Title: SAUSA300_1574 – UPF0297 protein SAUSA300_1574 in Staphylococcus aureus [Q2FGA9]

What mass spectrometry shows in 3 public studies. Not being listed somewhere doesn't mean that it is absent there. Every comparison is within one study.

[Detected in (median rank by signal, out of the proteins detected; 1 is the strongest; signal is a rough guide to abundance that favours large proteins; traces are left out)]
- cultured cells | no. 830 of 1900 (3 studies, 270 to 940)

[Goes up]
- cells of Staphylococcus aureus USA300 LAC grown in TSB | 6 h vs 3 h of growth | 1.7x (n=4)
- cells of Staphylococcus aureus USA300 LAC grown in TSB | 16 h vs 3 h of growth | 3.1x (n=4)
- secreted proteins from Staphylococcus aureus USA300 LAC cultures grown in TSB | 16 h vs 3 h of growth | 3.2x (n=4)
- Staphylococcus aureus JE2 (MRSA) cultures grown on agar | growth on bovine serum vs growth on BHI | 2.1x (n=5)

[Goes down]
- Staphylococcus aureus JE2 (MRSA) cultures grown on agar | growth in milk vs growth on BHI | 7x (n=5)
- Staphylococcus aureus JE2 (MRSA) cultures grown on agar | growth in milk vs growth on bovine serum | 14x (n=5)